Title: Drosophila melanogaster GH01837p (FOHSDR) [Q9VDC0]

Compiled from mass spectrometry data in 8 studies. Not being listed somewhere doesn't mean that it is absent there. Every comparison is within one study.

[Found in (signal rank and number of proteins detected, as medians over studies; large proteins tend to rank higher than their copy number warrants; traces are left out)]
- head	rank 390 of 5300 (3 studies, 180 to 1700)
- testis	rank 480 of 5700 (1 study)
- whole body	rank 760 of 4300 (2 studies, 610 to 900)
- prepupa	rank 1500 of 6900 (1 study)
- larva	rank 2000 of 5100 (2 studies)

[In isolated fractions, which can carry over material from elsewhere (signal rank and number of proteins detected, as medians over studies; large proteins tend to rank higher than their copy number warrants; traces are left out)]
- brain, mitochondria	rank 530 of 2000 (1 study)

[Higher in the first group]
- POLγ exonuclease-deficient mtDNA mutator vs tamas wild-type control, in fat body of third instar Drosophila melanogaster larvae: 2.6-fold (n=4)